Dual specificity protein phosphatase 3 (Dusp3) in Mus musculus (entries 1 to 170 of 341)

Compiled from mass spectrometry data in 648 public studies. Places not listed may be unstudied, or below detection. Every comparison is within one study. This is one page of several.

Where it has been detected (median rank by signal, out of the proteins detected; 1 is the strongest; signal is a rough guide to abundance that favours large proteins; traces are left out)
peritoneal macrophages: no. 280 of 6800 (1 study)
rectus femoris muscle: no. 210 of 2700 (1 study)
liver endothelial cells: no. 270 of 4100 (1 study)
C2C12 myotubes: no. 330 of 3600 (3 studies, 140 to 1500)
cultured microglia: no. 500 of 7000 (1 study)
quadriceps muscle: no. 370 of 3100 (3 studies, 300 to 570)
kidney glomerulus: no. 630 of 8800 (1 study)
alveolar macrophages: no. 430 of 4000 (1 study)
Hoxb8-derived macrophages: no. 450 of 4300 (1 study)
middle cerebral artery: no. 240 of 1100 (1 study)
glomerular endothelial cells: no. 470 of 4000 (1 study)
gastrocnemius muscle: no. 440 of 2700 (7 studies, 300 to 800)
visceral adipose tissue: no. 680 of 6300 (2 studies, 350 to 1000)
small mesenteric artery: no. 290 of 1100 (1 study)
subcutaneous adipose tissue: no. 710 of 6200 (2 studies, 410 to 1000)
frontal cortex: no. 590 of 4200 (3 studies, 440 to 620)
macrophages: no. 680 of 5500 (2 studies, 300 to 1100)
corpus callosum: no. 690 of 5100 (2 studies, 440 to 940)
liver-recruited macrophages: no. 670 of 4600 (1 study)
thoracic aorta: no. 670 of 4400 (2 studies, 440 to 890)
spinal cord: no. 580 of 3300 (5 studies, 520 to 1200)
aorta: no. 530 of 2800 (6 studies, 220 to 1100)
bone marrow-derived macrophages (Mus musculus with Mycobacterium avium): no. 480 of 2100 (1 study)
BV-2 cells: no. 810 of 6000 (5 studies, 500 to 1400)
gonadal white adipocytes: no. 940 of 7600 (1 study)
heart endothelial cells: no. 310 of 820 (1 study)
liver sinusoidal endothelial cells: no. 880 of 6500 (1 study)
skeletal muscle: no. 620 of 3000 (16 studies, middle half 450 to 850)
right atrium: no. 850 of 5500 (2 studies, 760 to 930)
astrocytes: no. 970 of 6800 (2 studies, 850 to 1100)
aortic root: no. 590 of 2400 (1 study)
glomerulus: no. 850 of 5100 (4 studies, 180 to 1400)
brain endothelial cells: no. 730 of 3700 (6 studies, 340 to 1600)
pancreatic cancer organoids: no. 900 of 5100 (1 study)
hippocampal CA pyramidal cell layer: no. 780 of 3800 (1 study)
epididymal white adipose tissue: no. 880 of 4800 (5 studies, 510 to 1400)
adipose tissue: no. 1000 of 6500 (1 study)
cortex: no. 750 of 3400 (4 studies, 530 to 1900)
left atrium: no. 940 of 5300 (2 studies, 840 to 1000)
lung endothelial cells: no. 390 of 900 (1 study)
motor cortex: no. 590 of 2100 (1 study)
brainstem: no. 920 of 5000 (2 studies, 720 to 1100)
olfactory bulb: no. 800 of 3600 (3 studies, 470 to 1400)
dorsal root ganglion: no. 1200 of 7900 (3 studies, 1000 to 2100)
cortico-hippocampal neurons: no. 830 of 3800 (1 study)
peripheral nerve: no. 740 of 2900 (1 study)
striatum: no. 970 of 4900 (10 studies, middle half 690 to 1300)
glomeruli: no. 1400 of 9700 (1 study)
soleus muscle: no. 920 of 4200 (7 studies, 440 to 1500)
lung: no. 1000 of 5000 (22 studies, middle half 730 to 1400)
sciatic nerve: no. 1100 of 5500 (6 studies, 530 to 1600)
bEnd.3 cells: no. 1100 of 5300 (2 studies, 990 to 1100)
renal proximal tubule cells: no. 660 of 2000 (1 study)
tibialis anterior muscle: no. 640 of 1900 (4 studies, 310 to 950)
nucleus pulposus: no. 960 of 4300 (1 study)
mesangial cells: no. 880 of 3500 (1 study)
cerebral cortex: no. 1000 of 4800 (14 studies, middle half 770 to 1400)
prostate: no. 830 of 3100 (2 studies, 730 to 940)
C2C12 cells: no. 1300 of 7200 (1 study)
dentate gyrus granule cell layer: no. 960 of 3700 (1 study)
Hepa 1-6 cells: no. 1200 of 6100 (2 studies, 1200 to 1300)
medial prefrontal cortex: no. 780 of 2400 (1 study)
preosteoclasts: no. 1200 of 5600 (1 study)
hippocampus: no. 1000 of 4100 (47 studies, middle half 800 to 1400)
left ventricle: no. 1100 of 4700 (6 studies, 520 to 1500)
hippocampal neurons: no. 1400 of 7300 (2 studies)
immortalized bone marrow-derived macrophages: no. 1100 of 4400 (5 studies, 560 to 1300)
pancreatic islets: no. 1300 of 5700 (6 studies, 930 to 1900)
right ventricle: no. 1200 of 4800 (4 studies, 1000 to 1500)
aortic arch: no. 760 of 1900 (2 studies, 750 to 760)
spinal cord macrophages: no. 1600 of 8400 (1 study)
bone marrow-derived dendritic cells (Mus musculus with Murine coronavirus): no. 880 of 2600 (1 study)
brown adipose tissue: no. 1200 of 4500 (10 studies, middle half 990 to 1400)
bone marrow-derived macrophages: no. 1000 of 3600 (13 studies, middle half 760 to 1400)
dentate gyrus: no. 1100 of 3800 (2 studies, 460 to 1700)
heart infarct border zone: no. 940 of 2900 (1 study)
small cell lung cancer cells: no. 1300 of 5700 (1 study)
skeletal muscle endothelial cells: no. 500 of 810 (1 study)
cerebellum: no. 1200 of 4500 (10 studies, middle half 890 to 2100)
cancer-associated fibroblasts: no. 1300 of 5500 (1 study)
neural retina: no. 1400 of 6200 (2 studies, 1200 to 1700)
muscle: no. 1100 of 3500 (2 studies, 990 to 1100)
cardiac endothelial cells: no. 840 of 2100 (1 study)
caudate putamen: no. 700 of 1500 (1 study)
intestinal crypts: no. 1200 of 4100 (1 study)
microglia: no. 1400 of 5600 (10 studies, middle half 1100 to 1700)
forebrain: no. 1300 of 4700 (2 studies, 590 to 2000)
calvarial osteoblasts: no. 1300 of 4800 (1 study)
orthotopic ovarian tumor: no. 580 of 930 (1 study)
prefrontal cortex: no. 1400 of 5600 (4 studies, 480 to 2500)
mammary tumor cells: no. 990 of 2700 (1 study)
hypothalamus: no. 1200 of 3900 (9 studies, middle half 1000 to 1300)
heart: no. 1100 of 3500 (34 studies, middle half 830 to 1500)
brain: no. 1300 of 4400 (43 studies, middle half 940 to 2000)
retina: no. 1300 of 4400 (13 studies, middle half 1100 to 1400)
pancreas: no. 1600 of 7000 (3 studies, 990 to 1800)
subcutaneous white adipose tissue: no. 1600 of 6100 (3 studies, 880 to 1900)
mast cells: no. 1600 of 6600 (1 study)
RAW264.7 cells: no. 1400 of 4900 (5 studies, 1100 to 1600)
IMG microglial cells: no. 1800 of 7700 (2 studies, 580 to 3000)
ventral mesencephalon: no. 780 of 1500 (1 study)
cecum: no. 1300 of 4200 (1 study)
colon: no. 1200 of 3300 (12 studies, middle half 970 to 1300)
heart left ventricle: no. 1000 of 2500 (6 studies, 780 to 1600)
triceps brachii muscle: no. 920 of 2000 (1 study)
LM3 cells: no. 1600 of 5800 (1 study)
Neuro-2a cells: no. 1800 of 7200 (2 studies, 1600 to 1900)
pulmonary artery smooth muscle cells: no. 980 of 2200 (1 study)
bone marrow-derived dendritic cells: no. 1100 of 2900 (2 studies, 910 to 1300)
gonadal adipose tissue: no. 1700 of 6400 (1 study)
nucleus accumbens: no. 880 of 1700 (4 studies, 780 to 980)
splenic red pulp macrophages: no. 1700 of 6400 (1 study)
hippocampal slice culture: no. 900 of 1800 (1 study)
superior mesenteric artery: no. 1100 of 2400 (1 study)
hepatoma cells: no. 2000 of 8600 (1 study)
lung tumor: no. 1600 of 5000 (2 studies, 970 to 2100)
RAW264.7 cells (Mus musculus with Streptococcus suis): no. 1200 of 2800 (1 study)
ventral tegmental area: no. 1300 of 3200 (1 study)
reprogrammed hepatocytes: no. 1400 of 3800 (1 study)
primary myoblasts: no. 1700 of 6000 (1 study)
primary hepatocytes: no. 1600 of 4900 (2 studies, 1500 to 1700)
peritoneal exudate cells: no. 1600 of 4700 (1 study)
iKras PDAC cells: no. 1600 of 5100 (1 study)
colon (Mus musculus with Citrobacter rodentium): no. 1600 of 4700 (1 study)
pancreatic beta cells: no. 1200 of 2700 (2 studies, 540 to 1800)
C2C12 myoblasts: no. 940 of 1700 (1 study)
immortalized macrophages: no. 1300 of 3400 (2 studies, 1200 to 1500)
spleen: no. 1900 of 7000 (10 studies, middle half 1500 to 2600)
cochlea: no. 830 of 1300 (1 study)
lens fiber cells: no. 1100 of 2300 (1 study)
pancreatic cancer cells: no. 1900 of 7100 (1 study)
J774A.1 cells: no. 1800 of 5900 (1 study)
medial forebrain bundle: no. 900 of 1500 (1 study)
Purkinje cells: no. 1200 of 2600 (1 study)
large intestine: no. 2000 of 7300 (1 study)
pericytes: no. 1700 of 5000 (1 study)
muscle stem cells: no. 1800 of 5900 (2 studies, 57 to 3600)
cortical GFP-negative cells: no. 1500 of 3900 (2 studies)
circle of Willis: no. 1500 of 4000 (1 study)
Pfa1 cells: no. 1500 of 4100 (1 study)
NCU10K cells: no. 1500 of 3600 (1 study)
thalamus: no. 1700 of 5200 (2 studies, 790 to 2700)
diaphragm: no. 1900 of 6100 (1 study)
sublingual gland: no. 1500 of 3900 (1 study)
suprachiasmatic nucleus: no. 950 of 1500 (1 study)
osteoclasts: no. 1500 of 3400 (1 study)
tendon: no. 1200 of 2300 (1 study)
cardiac outflow tract: no. 2000 of 6200 (1 study)
blood myeloid cells: no. 2000 of 6000 (1 study)
jejunum: no. 2100 of 6700 (2 studies, 1700 to 2600)
liver: no. 1800 of 4900 (81 studies, middle half 1500 to 2500)
neuroblastoma tumor: no. 2400 of 8200 (2 studies, 1100 to 3700)
lens: no. 1500 of 3100 (2 studies, 1200 to 1700)
primary neurons: no. 2500 of 9200 (1 study)
cultured hippocampal neurons: no. 1800 of 4400 (1 study)
blood plasma: no. 1300 of 2400 (1 study)
submandibular gland: no. 1700 of 3900 (1 study)
mixed forebrain culture: no. 1600 of 3300 (1 study)
AML12 cells: no. 1700 of 4100 (3 studies, 1400 to 2800)
neural progenitor cells: no. 2200 of 6300 (1 study)
kidney: no. 2000 of 5100 (22 studies, middle half 1700 to 3400)
stomach: no. 2400 of 7700 (3 studies, 1700 to 3100)
bone marrow inflammatory monocytes: no. 2300 of 6700 (1 study)
E0771 cells: no. 2200 of 6000 (1 study)
paw skin: no. 2400 of 6900 (2 studies, 1500 to 3200)
pancreatic ductal adenocarcinoma xenograft (Homo sapiens with Mus musculus): no. 1500 of 2800 (1 study)
dorsal root ganglion macrophages: no. 1200 of 1900 (1 study)
intestine: no. 2600 of 7800 (2 studies, 2200 to 2900)
cardiomyocytes: no. 1200 of 1800 (3 studies, 910 to 1700)
skin: no. 1500 of 2700 (3 studies, 750 to 3800)